TG 15:0_16:0_17:0

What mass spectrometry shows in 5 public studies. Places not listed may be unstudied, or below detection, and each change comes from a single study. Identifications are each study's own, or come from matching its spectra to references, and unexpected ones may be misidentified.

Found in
* whole body (Haemonchus contortus)  1 study
* subcutaneous adipose tissue (Homo sapiens)  1 study
* visceral adipose tissue (Homo sapiens)  1 study
* blood plasma (Homo sapiens)  1 study
* adrenal gland (Mus musculus)  1 study
* lung (Mus musculus)  1 study
* lung (Mus musculus with Mycobacterium tuberculosis)  1 study